CITED2 Cbp/p300-interacting transactivator 2 in Homo sapiens

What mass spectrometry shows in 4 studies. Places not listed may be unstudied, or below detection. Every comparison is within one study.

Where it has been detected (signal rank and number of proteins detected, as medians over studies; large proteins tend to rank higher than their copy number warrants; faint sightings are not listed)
• induced pluripotent stem cells; #4300 of 7900 (1 study)
• HEK293 cells; #5300 of 7700 (1 study)

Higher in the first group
• 8 uM Bortezomib (4 h) vs untreated, proliferative cells, in human IMR90 lung fibroblasts: 2.8x (n=4)
• 8 uM Bortezomib (4 h) vs untreated, senescent cells, in human IMR90 lung fibroblasts: 3.1x (n=4)

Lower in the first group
• vaccinia virus 4 h vs 18 h mock, in human HFFF-TERT fibroblasts: 1.9x (n=3)
• vaccinia virus 6 h vs 18 h mock, in human HFFF-TERT fibroblasts: 2.8x (n=3)
• vaccinia virus 8 h vs 18 h mock, in human HFFF-TERT fibroblasts: 3.4x (n=3)
• vaccinia virus 12 h vs 18 h mock, in human HFFF-TERT fibroblasts: 4.9x (n=3); this study has 2 more such comparisons
• WEHI-092 (6 h) vs DMSO, in human MDA-MB-231 breast cancer cells: quantified only in control 6 h (n=5)